## Effect of the iron chelator 2,2'-dipyridyl on the proteome of an Escherichia coli tusA deletion strain

Escherichia coli lacking the sulfur carrier TusA was grown anaerobically in LB with nitrate, with or without 2,2'-dipyridyl, a membrane-permeant chelator that withdraws iron from the cells. Iron scarcity inactivates the repressor Fur, which releases iron-uptake genes and the small RNA RyhB. RyhB in turn lowers many non-essential iron proteins. Iron limitation also shifts Fe-S cluster assembly toward the stress-responsive SUF system.

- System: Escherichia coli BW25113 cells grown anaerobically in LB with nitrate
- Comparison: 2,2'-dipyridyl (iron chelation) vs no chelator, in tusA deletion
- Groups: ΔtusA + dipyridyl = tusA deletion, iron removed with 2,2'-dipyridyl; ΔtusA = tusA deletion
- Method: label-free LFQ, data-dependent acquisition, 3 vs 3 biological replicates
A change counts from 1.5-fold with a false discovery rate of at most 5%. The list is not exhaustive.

Of 1518 proteins tested, 99 were higher and 164 lower in “ΔtusA + dipyridyl” than in “ΔtusA”.

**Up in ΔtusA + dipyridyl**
symbol,fold,q
yncE,3200-fold,2e-08
feoB,450-fold,5e-07
entF,150-fold,2e-05
efeO,130-fold,1e-07
sodA,9.6-fold,2e-08
sufD,9.4-fold,2e-08
sufA,9.4-fold,0.001
gpmA,9.2-fold,7e-09
sufB,7.6-fold,3e-07
sufS,6.5-fold,2e-07
ytfE,6.2-fold,8e-08
sufC,6.2-fold,2e-08
glpD,4.4-fold,8e-08
iscR,3.6-fold,4e-06
rcsD,3.3-fold,0.001
betB,3.3-fold,3e-06
hmp,2.8-fold,3e-06
deoB,2.7-fold,3e-07
metE,2.7-fold,5e-05
grcA,2.4-fold,1e-07
can,2-fold,4e-06
pyrI,1.9-fold,8e-05
ndh,1.9-fold,0.0002
yebF,1.9-fold,0.0009
map,1.9-fold,4e-05
yibF,1.9-fold,0.001
pyrB,1.9-fold,8e-05
cyoA,1.8-fold,0.0001
adhE,1.8-fold,4e-06
copA,1.8-fold,2e-05
rnpA,1.8-fold,0.0008
trhP,1.8-fold,7e-05
deoD,1.8-fold,4e-05
ydcH,1.8-fold,0.05
yhbW,1.8-fold,0.02
glnQ,1.8-fold,0.0008
yeaD,1.8-fold,3e-05
ycaC,1.8-fold,0.007
sseB,1.7-fold,0.02
glpK,1.7-fold,5e-06
lipB,1.7-fold,0.009
tktB,1.7-fold,0.0002
cdd,1.7-fold,7e-06
sra,1.7-fold,0.02
nrdA,1.7-fold,3e-05
grxB,1.6-fold,0.0009
ybhB,1.6-fold,0.003
ybgS,1.6-fold,0.005
nagB,1.6-fold,0.0009
ppsR,1.6-fold,0.01
cyoB,1.6-fold,0.003
ppiA,1.6-fold,0.009
ymgD,1.6-fold,0.006
luxS,1.6-fold,0.001
glnD,1.6-fold,0.002
folE,1.6-fold,0.0003
osmC,1.6-fold,0.007
guaB,1.6-fold,6e-05
gapA,1.6-fold,0.0001
glnH,1.5-fold,0.0004
pflB,1.5-fold,3e-05
nagA,1.5-fold,0.0006
yiiM,1.5-fold,0.02
grxC,1.5-fold,0.0002
sucD,1.5-fold,8e-05
yoaH,1.5-fold,0.01
yodC,1.5-fold,0.002
hscB,1.5-fold,0.01
purD,1.5-fold,0.004
pgk,1.5-fold,0.0004
folX,1.5-fold,0.002
hpf,1.5-fold,0.003

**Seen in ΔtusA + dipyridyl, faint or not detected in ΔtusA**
symbol,replicates detected
entE,3/3
entC,3/3
entA,3/3
feoA,3/3
fes,3/3
yqjH,3/3
entH,3/3
fepA,3/3
nrdE,3/3
ybiX,3/3
exbB,3/3
fepB,3/3
ybdZ,3/3
nrdF,3/3
nrdH,3/3
fepC,3/3
ubiT,3/3
ydiE,3/3
fhuF,3/3
minC,3/3
yhbO,3/3
feoC,3/3
lldD,3/3
trmH,3/3
fiu,3/3
efeB,3/3
fecR,3/3

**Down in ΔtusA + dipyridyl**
gene,fold,q
ygeY,55-fold,2e-07
hybA,47-fold,2e-05
hyaB,27-fold,1e-06
fdnH,11-fold,8e-08
fdoH,11-fold,2e-06
ykgE,9.3-fold,3e-06
hybD,7.8-fold,8e-08
ansB,7.7-fold,3e-08
narH,7.3-fold,3e-08
torC,7.2-fold,2e-05
hybC,7-fold,2e-08
ftnA,6.9-fold,1e-07
fumB,6.5-fold,8e-08
ykgF,6.4-fold,1e-07
hypB,6.3-fold,8e-08
ykgG,6.1-fold,4e-07
sdaB,6-fold,1e-05
fdnI,5.7-fold,0.0002
yedE,5.1-fold,6e-06
miaB,4.8-fold,1e-07
ubiU,4.7-fold,5e-05
nuoG,4.6-fold,3e-08
narG,4.6-fold,1e-08
narI,4.3-fold,4e-07
sodB,4.1-fold,8e-08
moaA,3.8-fold,3e-06
nuoI,3.5-fold,4e-05
hcp,3.4-fold,7e-07
nanM,3.4-fold,3e-07
speB,3.3-fold,9e-06
lipA,3.3-fold,1e-06
bfr,3.2-fold,6e-06
ynjE,3.2-fold,7e-06
dps,3.2-fold,0.01
fumA,3.1-fold,8e-08
yrdA,3.1-fold,0.0001
ygiS,3-fold,0.0002
hycE,3-fold,0.0001
hypE,2.8-fold,4e-06
frdA,2.8-fold,3e-06
treB,2.8-fold,1e-05
katG,2.7-fold,4e-07
ycbJ,2.7-fold,0.0005
oppF,2.7-fold,1e-06
nuoB,2.7-fold,2e-05
fucO,2.7-fold,1e-06
hycA,2.6-fold,0.0001
dcuA,2.6-fold,4e-05
tdcB,2.5-fold,0.01
yniA,2.5-fold,5e-06
hcr,2.5-fold,1e-06
ybjX,2.4-fold,3e-05
uxaB,2.4-fold,3e-06
nuoF,2.4-fold,9e-07
rihC,2.4-fold,4e-06
cspD,2.3-fold,1e-05
treC,2.3-fold,1e-06
gldA,2.2-fold,4e-06
ydbK,2.2-fold,4e-06
tnaA,2.1-fold,4e-06
ompT,2.1-fold,0.0006
garR,2.1-fold,0.0003
gltB,2.1-fold,4e-06
pepE,2-fold,4e-05
nuoE,2-fold,2e-05
narP,2-fold,0.0004
hycI,2-fold,0.002
yjjI,2-fold,2e-06
rpe,2-fold,0.0001
codA,2-fold,0.0009
erpA,2-fold,0.0001
slyB,1.9-fold,3e-05
wrbA,1.9-fold,9e-06
nuoL,1.9-fold,0.0002
narJ,1.9-fold,4e-06
aspA,1.8-fold,4e-06
mtfA,1.8-fold,0.0005
msrB,1.8-fold,5e-05
adiA,1.8-fold,0.0002
rimO,1.8-fold,3e-05
ucpA,1.8-fold,3e-05
sdhB,1.8-fold,0.0004
maa,1.8-fold,0.0001
oppD,1.8-fold,0.0005
uxaC,1.8-fold,2e-05
dacC,1.8-fold,0.0001
ycdX,1.7-fold,7e-05
acnA,1.7-fold,0.0004
murQ,1.7-fold,0.0005
iadA,1.7-fold,0.0005
moaD,1.7-fold,6e-05
uxuA,1.7-fold,2e-05
pepT,1.7-fold,2e-05
hemN,1.7-fold,0.0001
hexR,1.7-fold,0.001
nikA,1.7-fold,9e-05
cra,1.7-fold,0.0004
ycfP,1.7-fold,4e-05
moaC,1.7-fold,1e-05
uacR,1.7-fold,0.002
nuoA,1.7-fold,0.002
sdaA,1.7-fold,2e-05
dhaL,1.7-fold,0.0008
moaB,1.7-fold,3e-05
uxuB,1.7-fold,3e-05
pykA,1.7-fold,5e-06
cpdB,1.7-fold,3e-05
menD,1.7-fold,0.0004
ispG,1.7-fold,0.0003
ackA,1.6-fold,2e-05
clpA,1.6-fold,9e-06
tolA,1.6-fold,0.04
pitA,1.6-fold,0.002
ade,1.6-fold,0.002
yebV,1.6-fold,0.0008
gatY,1.6-fold,2e-05
nuoC,1.6-fold,3e-05
pflA,1.6-fold,4e-05
mgtA,1.6-fold,0.0003
ompC,1.6-fold,0.001
ydeN,1.6-fold,0.0001
mrp,1.6-fold,0.0002
yfeX,1.5-fold,3e-05
nagZ,1.5-fold,0.0002
tolC,1.5-fold,0.0007
gatA,1.5-fold,4e-05
rstA,1.5-fold,0.001
bioD2,1.5-fold,0.0003
gatC,1.5-fold,0.002
fdx,1.5-fold,0.0002
ravA,1.5-fold,0.0005
nsrR,1.5-fold,0.008
yccJ,1.5-fold,0.002
acnB,1.5-fold,8e-05
gatB,1.5-fold,0.003

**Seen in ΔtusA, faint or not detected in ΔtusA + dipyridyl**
symbol,replicates detected
preT,3/3
preA,3/3
glpC,3/3
nrfA,3/3
hybO,3/3
yjiM,3/3
fdhF,3/3
hypD,3/3
yqeB,3/3
fhlA,3/3
hycB,3/3
hybE,3/3
dmsA,3/3
ubiV,3/3
ygeX,3/3
uidA,3/3
ydjI,3/3
yfcC,3/3
yhcN,3/3
yajD,3/3
exuT,3/3
ftsX,3/3
ygfM,3/3
sdhD,3/3
hycF,3/3
nrdG,3/3
ybbO,3/3
ssnA,3/3
yagF,3/3

Enterobactin synthesis and uptake proteins are detected only, or far more strongly, with the chelator, among them EntA, EntC, EntE, EntF, EntH, Fes, FepA, FepB and ExbB. Levels of FeoA, FeoB, EfeO, the SUF proteins SufA to SufD and SufS, and manganese superoxide dismutase also rise. Several iron-containing proteins fall, including ferritin FtnA, iron superoxide dismutase SodB, nitrate reductase subunits, and hydrogenase and formate dehydrogenase subunits.